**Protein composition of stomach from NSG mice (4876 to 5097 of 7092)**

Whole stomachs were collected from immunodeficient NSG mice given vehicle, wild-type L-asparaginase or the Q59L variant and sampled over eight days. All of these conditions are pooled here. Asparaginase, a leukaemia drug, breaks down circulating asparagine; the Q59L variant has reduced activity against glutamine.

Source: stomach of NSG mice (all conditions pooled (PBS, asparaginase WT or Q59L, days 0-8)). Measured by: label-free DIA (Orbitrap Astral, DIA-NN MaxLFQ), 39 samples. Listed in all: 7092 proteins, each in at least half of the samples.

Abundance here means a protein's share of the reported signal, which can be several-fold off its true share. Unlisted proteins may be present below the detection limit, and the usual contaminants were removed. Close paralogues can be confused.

symbol,accession,protein,share (ppm),seen in
Slc8a2,Q8K596,Sodium/calcium exchanger 2,17,39/39
Ralgapa1,Q6GYP7,Ral GTPase-activating protein subunit alpha-1,17,39/39
Entpd2,O55026,Ectonucleoside triphosphate diphosphohydrolase 2,17,33/39
Kif3b,Q61771,Kinesin-like protein KIF3B,17,39/39
Clstn1,Q9EPL2,Calsyntenin-1,17,30/39
Micall1,Q8BGT6,MICAL-like protein 1,17,39/39
Sh3bp4,Q921I6,SH3 domain-binding protein 4,17,39/39
Kif1a,P33173,Kinesin-like protein KIF1A,17,39/39
Slc2a3,P32037,"Solute carrier family 2, facilitated glucose transporter member 3",17,38/39
Serpinb3b,Q9D1Q5,Serpin B10,17,21/39
Pctp,P53808,Phosphatidylcholine transfer protein,17,30/39
Thnsl2,Q80W22,Threonine synthase-like 2,17,37/39
Cela3b,Q9CQ52,Chymotrypsin-like elastase family member 3B,17,39/39
Cpne2,P59108,Copine-2,17,36/39
Dym,Q8CHY3,Dymeclin,17,28/39
Amy2a5,P00688,Pancreatic alpha-amylase 2a5,17,38/39
Coro2b,Q8BH44,Coronin-2B,17,37/39
Exoc3l2,D3YUP5,Exocyst complex component 3-like 2,17,35/39
Ctu2,Q3U308,Cytoplasmic tRNA 2-thiolation protein 2,17,39/39
Sestd1,Q80UK0,SEC14 domain and spectrin repeat-containing protein 1,17,35/39
Btaf1,E9QAE3,B-TFIID TATA-box binding protein associated factor 1,17,37/39
Cetn2,Q9R1K9,Centrin-2,17,28/39
Fmnl2,A2APV2,Formin-like protein 2,17,37/39
Abi2,P62484,Abl interactor 2,17,31/39
Hmcn1,D3YXG0,Hemicentin-1,17,34/39
Lgmn,O89017,Legumain,17,36/39
Itpkc,Q7TS72,Inositol-trisphosphate 3-kinase C,17,36/39
Gpc1,Q9QZF2,Glypican-1,17,37/39
Fbxl20,Q9CZV8,F-box/LRR-repeat protein 20,17,36/39
Ncbp2,Q9CQ49,Nuclear cap-binding protein subunit 2,17,36/39
Chd1l,Q9CXF7,Chromodomain-helicase-DNA-binding protein 1-like,17,25/39
Ubxn4,Q8VCH8,UBX domain-containing protein 4,17,38/39
Trp53i11,Q4QQM4,Tumor protein p53-inducible protein 11,17,33/39
Lsp1,P19973,Lymphocyte-specific protein 1,17,38/39
Retreg3,Q9CQV4,Reticulophagy regulator 3,17,36/39
Wnk2,Q3UH66,Serine/threonine-protein kinase WNK2,17,34/39
Il6st,Q00560,Interleukin-6 receptor subunit beta,17,39/39
Tubgcp3,P58854,Gamma-tubulin complex component 3,17,37/39
Evi5,P97366,Ecotropic viral integration site 5 protein,17,37/39
Trrap,Q80YV3,Transformation/transcription domain-associated protein,17,39/39
Tpsb2,P21845,Tryptase beta-2,16,37/39
Atp11c,Q9QZW0,Phospholipid-transporting ATPase 11C,16,35/39
Sqstm1,Q64337,Sequestosome-1,16,35/39
Amot,Q8VHG2,Angiomotin,16,29/39
Serpinb2,P12388,"Plasminogen activator inhibitor 2, macrophage",16,23/39
Alkbh3,Q8K1E6,Alpha-ketoglutarate-dependent dioxygenase alkB homolog 3,16,28/39
Ablim2,Q8BL65,Actin-binding LIM protein 2,16,35/39
Rcl1,Q9JJT0,RNA 3'-terminal phosphate cyclase-like protein,16,35/39
Pogz,Q8BZH4,Pogo transposable element with ZNF domain,16,39/39
Nos1ap,Q9D3A8,Carboxyl-terminal PDZ ligand of neuronal nitric oxide synthase protein,16,35/39
Pold1,P52431,DNA polymerase delta catalytic subunit,16,37/39
Pitpnm1,O35954,Membrane-associated phosphatidylinositol transfer protein 1,16,37/39
Emc3,Q99KI3,ER membrane protein complex subunit 3,16,38/39
B3galt6,Q91Z92,"Beta-1,3-galactosyltransferase 6",16,37/39
Bloc1s1,O55102,Biogenesis of lysosome-related organelles complex 1 subunit 1,16,32/39
IntS13,Q8QZV7,Integrator complex subunit 13,16,39/39
Ryr2,E9Q401,Ryanodine receptor 2,16,35/39
Slc30a6,Q8BJM5,Zinc transporter 6,16,36/39
Pmm1,O35621,Phosphomannomutase 1,16,37/39
Ush1c,Q9ES64,Harmonin,16,20/39
Tra2a,Q6PFR5,Transformer-2 protein homolog alpha,16,36/39
Them6,Q80ZW2,Protein THEM6,16,37/39
Ints8,Q80V86,Integrator complex subunit 8,16,35/39
Pgghg,Q8BP56,Protein-glucosylgalactosylhydroxylysine glucosidase,16,38/39
Cep170,Q6A065,Centrosomal protein of 170 kDa,16,38/39
Ap3b2,Q9JME5,AP-3 complex subunit beta-2,16,36/39
Dvl2,Q60838,Segment polarity protein dishevelled homolog DVL-2,16,39/39
Ndufaf5,A2APY7,"Arginine-hydroxylase NDUFAF5, mitochondrial",16,37/39
Mettl13,Q91YR5,eEF1A lysine and N-terminal methyltransferase,16,39/39
Rrp1,P56183,Ribosomal RNA processing protein 1 homolog A,16,33/39
Golt1b,Q9CR60,Vesicle transport protein GOT1B,16,39/39
Tyw5,A2RSX7,tRNA wybutosine-synthesizing protein 5,16,38/39
Ctif,Q6PEE2,CBP80/20-dependent translation initiation factor,16,38/39
Rft1,Q8C3B8,Man(5)GlcNAc(2)-PP-dolichol translocation protein RFT1,16,38/39
Nup35,Q8R4R6,Nucleoporin NUP35,16,39/39
Mfge8,P21956,Lactadherin,16,37/39
Mlst8,Q9DCJ1,Target of rapamycin complex subunit LST8,16,39/39
Glcci1,Q8K3I9,Glucocorticoid-induced transcript 1 protein,16,31/39
Med24,Q99K74,Mediator of RNA polymerase II transcription subunit 24,16,33/39
Bin3,Q9JI08,Bridging integrator 3,16,38/39
Tusc3,Q8BTV1,Dolichyl-diphosphooligosaccharide--protein glycosyltransferase subunit TUSC3,16,33/39
Mgl2,A9XX86,Macrophage galactose N-acetyl-galactosamine specific lectin 2,16,34/39
Mindy2,Q6PDI6,Ubiquitin carboxyl-terminal hydrolase MINDY-2,16,39/39
Tmprss5,Q9ER04,Transmembrane protease serine 5,16,35/39
Xylb,Q3TNA1,Xylulose kinase,16,29/39
Flad1,Q8R123,FAD synthase,16,36/39
Zmynd8,A2A484,"Zinc finger, MYND-type containing 8",16,37/39
Ampd3,O08739,AMP deaminase 3,16,39/39
Svip,Q3UZP4,Small VCP/p97-interacting protein,16,37/39
Pla2g4c,Q64GA5,Cytosolic phospholipase A2 gamma,16,29/39
Micall2,Q3TN34,MICAL-like protein 2,16,36/39
Nfyc,P70353,Nuclear transcription factor Y subunit gamma,16,36/39
Ppp2r5c,Q60996,Serine/threonine-protein phosphatase 2A 56 kDa regulatory subunit gamma isoform,16,35/39
Plxna1,P70206,Plexin-A1,16,39/39
Aaas,P58742,Aladin,16,39/39
Klk13,Q8CGR6,Glandular kallikrein KLK13,16,21/39
Pdzd11,Q9CZG9,PDZ domain-containing protein 11,16,34/39
Them4,Q3UUI3,Acyl-coenzyme A thioesterase THEM4,16,35/39
Rogdi,Q3TDK6,Protein rogdi homolog,16,38/39
Zswim8,Q3UHH1,Zinc finger SWIM domain-containing protein 8,16,38/39
Ncam2,O35136,Neural cell adhesion molecule 2,16,37/39
Ddah1,Q9CWS0,"N(G),N(G)-dimethylarginine dimethylaminohydrolase 1",16,31/39
Sap130,Q8BIH0,Histone deacetylase complex subunit SAP130,16,35/39
Fbxw11,Q5SRY7,F-box/WD repeat-containing protein 11,16,31/39
Mtmr12,Q80TA6,Myotubularin-related protein 12,16,39/39
Tbc1d4,Q8BYJ6,TBC1 domain family member 4,16,37/39
Popdc1,Q9ES83,Popeye domain-containing protein 1,16,38/39
Fblim1,Q71FD7,Filamin-binding LIM protein 1,16,39/39
Mre11,Q61216,Double-strand break repair protein MRE11,16,39/39
Syne3,Q4FZC9,Nesprin-3,16,34/39
Gtf3c5,Q8R2T8,General transcription factor 3C polypeptide 5,16,36/39
Pisd,Q8BSF4,"Phosphatidylserine decarboxylase proenzyme, mitochondrial",16,31/39
Rbck1,Q9WUB0,RanBP-type and C3HC4-type zinc finger-containing protein 1,16,38/39
Smarcc1,P97496,SWI/SNF complex subunit SMARCC1,16,39/39
Gorasp2,Q99JX3,Golgi reassembly-stacking protein 2,16,39/39
Ncdn,Q9Z0E0,Neurochondrin,16,36/39
Rnf31,Q924T7,E3 ubiquitin-protein ligase RNF31,16,38/39
Ranbp10,Q6VN19,Ran-binding protein 10,16,38/39
Cel,Q64285,Bile salt-activated lipase,16,35/39
Snx15,Q91WE1,Sorting nexin-15,16,34/39
Fuca2,Q99KR8,Plasma alpha-L-fucosidase,16,38/39
Foxk1,P42128,Forkhead box protein K1,16,38/39
Ano1,Q8BHY3,Anoctamin-1,16,39/39
Arih2,Q9Z1K6,E3 ubiquitin-protein ligase ARIH2,16,39/39
Patj,Q63ZW7,InaD-like protein,16,38/39
Prkab2,Q6PAM0,5'-AMP-activated protein kinase subunit beta-2,16,39/39
Sema4f,Q9Z123,Semaphorin-4F,16,27/39
Fto,Q8BGW1,Alpha-ketoglutarate-dependent dioxygenase FTO,16,38/39
Crtap,Q9CYD3,Cartilage-associated protein,16,33/39
P33monox,Q9DBN4,Putative monooxygenase p33MONOX,16,34/39
Rnf25,Q9QZR0,E3 ubiquitin-protein ligase RNF25,16,39/39
Msto1,Q2YDW2,Protein misato homolog 1,16,38/39
Sec62,Q8BU14,Translocation protein SEC62,16,36/39
Hmgcr,Q01237,3-hydroxy-3-methylglutaryl-coenzyme A reductase,16,35/39
Kcnmb1,Q8CAE3,Calcium-activated potassium channel subunit beta-1,16,37/39
Htra1,Q9R118,Serine protease HTRA1,16,39/39
Dido1,Q8C9B9,Death-inducer obliterator 1,16,39/39
Qpctl,Q8BH73,Glutaminyl-peptide cyclotransferase-like protein,16,37/39
Stbd1,Q8C7E7,Starch-binding domain-containing protein 1,16,29/39
Mtrf1l,Q8BJU9,"Peptide chain release factor 1-like, mitochondrial",16,35/39
Trmt1,Q3TX08,tRNA (guanine(26)-N(2))-dimethyltransferase,16,37/39
Mcrip1,Q3UGS4,Mapk-regulated corepressor-interacting protein 1,16,34/39
Arhgef37,A1IGU4,Rho guanine nucleotide exchange factor 37,16,35/39
Ankib1,Q6ZPS6,Ankyrin repeat and IBR domain-containing protein 1,16,37/39
Tarbp2,P97473,RISC-loading complex subunit TARBP2,16,34/39
Prpf39,Q8K2Z2,Pre-mRNA-processing factor 39,16,36/39
Lbh,Q9CX60,Protein LBH,16,36/39
Ubl4a,P21126,Ubiquitin-like protein 4A,16,39/39
Recql,Q9Z129,ATP-dependent DNA helicase Q1,16,39/39
Nipa1,Q8BHK1,Magnesium transporter NIPA1,16,39/39
Dennd3,A2RT67,DENN domain-containing protein 3,16,32/39
Ppp4r2,Q0VGB7,Serine/threonine-protein phosphatase 4 regulatory subunit 2,16,39/39
Tmem177,Q8BPE4,Transmembrane protein 177,16,36/39
Numbl,O08919,Numb-like protein,16,33/39
Dgkz,Q80UP3,Diacylglycerol kinase zeta,16,33/39
Pnliprp2,P17892,Pancreatic lipase-related protein 2,16,33/39
Fut8,Q9WTS2,"Alpha-(1,6)-fucosyltransferase",16,36/39
Dhx58,Q99J87,ATP-dependent RNA helicase DHX58,16,35/39
Cpn2,Q9DBB9,Carboxypeptidase N subunit 2,16,35/39
Ube2g1,P62254,Ubiquitin-conjugating enzyme E2 G1,16,38/39
Pkd2,O35245,Polycystin-2,16,39/39
Tprg1,Q8CB49,Tumor protein p63-regulated gene 1 protein,16,20/39
Arhgef25,Q9CWR0,Rho guanine nucleotide exchange factor 25,16,39/39
Ubap1,Q8BH48,Ubiquitin-associated protein 1,16,38/39
Mrpl23,O35972,Large ribosomal subunit protein uL23m,16,39/39
Cyth3,O08967,Cytohesin-3,16,28/39
Dffa,O54786,DNA fragmentation factor subunit alpha,16,32/39
Hpf1,Q8CFE2,Histone PARylation factor 1,16,37/39
Ptprm,P28828,Receptor-type tyrosine-protein phosphatase mu,16,36/39
Pold2,O35654,DNA polymerase delta subunit 2,16,38/39
Jmy,Q9QXM1,Junction-mediating and -regulatory protein,16,39/39
Crybg3,Q80W49,Beta/gamma crystallin domain-containing protein 3,16,38/39
Pm20d1,Q8C165,N-fatty-acyl-amino acid synthase/hydrolase PM20D1,16,34/39
Ints9,Q8K114,Integrator complex subunit 9,16,34/39
Otud4,B2RRE7,OTU domain-containing protein 4,16,39/39
Srpk1,O70551,SRSF protein kinase 1,16,38/39
Clock,O08785,Circadian locomoter output cycles protein kaput,16,29/39
Khdrbs3,Q9R226,"KH domain-containing, RNA-binding, signal transduction-associated protein 3",16,35/39
Thyn1,Q91YJ3,Thymocyte nuclear protein 1,16,38/39
B4galnt2,Q09199,"Beta-1,4 N-acetylgalactosaminyltransferase 2",16,28/39
Prxl2c,Q9D1A0,Peroxiredoxin-like 2C,15,27/39
Sirpa,P97797,Tyrosine-protein phosphatase non-receptor type substrate 1,15,37/39
Zdhhc20,Q5Y5T1,Palmitoyltransferase ZDHHC20,15,35/39
Zc3h4,Q6ZPZ3,Zinc finger CCCH domain-containing protein 4,15,38/39
Rpl7l1,Q9D8M4,Large ribosomal subunit protein uL30-like 1,15,39/39
Map2k3,O09110,Dual specificity mitogen-activated protein kinase kinase 3,15,39/39
Hal,P35492,Histidine ammonia-lyase,15,32/39
Fam83c,A2ARK0,Protein FAM83C,15,33/39
Pde1c,Q64338,"Dual specificity calcium/calmodulin-dependent 3',5'-cyclic nucleotide phosphodiesterase 1C",15,34/39
Ccdc186,Q8C9S4,Coiled-coil domain-containing protein 186,15,39/39
Trmu,Q9DAT5,Mitochondrial tRNA-specific 2-thiouridylase 1,15,38/39
Prps1,Q9D7G0,Ribose-phosphate pyrophosphokinase 1,15,33/39
Pxn,Q8VI36,Paxillin,15,37/39
Prkci,Q62074,Protein kinase C iota type,15,39/39
Rem1,O35929,GTP-binding protein REM 1,15,39/39
Snapin,Q9Z266,SNARE-associated protein Snapin,15,27/39
Rrp12,Q6P5B0,RRP12-like protein,15,38/39
Mrc2,Q64449,C-type mannose receptor 2,15,38/39
Vsig8,Q6P3A4,V-set and immunoglobulin domain-containing protein 8,15,22/39
Ints10,Q8K2A7,Integrator complex subunit 10,15,39/39
Csnk1g3,Q8C4X2,Casein kinase I isoform gamma-3,15,37/39
Mrps14,Q9CR88,Small ribosomal subunit protein uS14m,15,35/39
Bnip3,O55003,BCL2/adenovirus E1B 19 kDa protein-interacting protein 3,15,33/39
Cemip2,Q5FWI3,Cell surface hyaluronidase,15,37/39
Gramd4,Q8CB44,GRAM domain-containing protein 4,15,36/39
Bok,O35425,Bcl-2-related ovarian killer protein,15,30/39
Cnot10,Q8BH15,CCR4-NOT transcription complex subunit 10,15,39/39
Cdk18,Q04899,Cyclin-dependent kinase 18,15,33/39
Fhit,O89106,Bis(5'-adenosyl)-triphosphatase,15,34/39
P4ha2,Q60716,Prolyl 4-hydroxylase subunit alpha-2,15,38/39
Nt5c3b,Q3UFY7,7-methylguanosine phosphate-specific 5'-nucleotidase,15,37/39
Axl,Q00993,Tyrosine-protein kinase receptor UFO,15,37/39
Thg1l,Q9CY52,Probable tRNA(His) guanylyltransferase,15,35/39
Uck2,Q99PM9,Uridine-cytidine kinase 2,15,37/39
Gamt,O35969,Guanidinoacetate N-methyltransferase,15,35/39
Trmt5,Q9D0C4,tRNA (guanine(37)-N(1))-methyltransferase,15,39/39
Amacr,O09174,Alpha-methylacyl-CoA racemase,15,25/39
Add2,Q9QYB8,Beta-adducin,15,30/39
Shoc2,O88520,Leucine-rich repeat protein SHOC-2,15,39/39
Gan,Q8CA72,Gigaxonin,15,37/39
Ap1s2,Q9DB50,AP-1 complex subunit sigma-2,15,29/39
Pdzd8,B9EJ80,PDZ domain-containing protein 8,15,37/39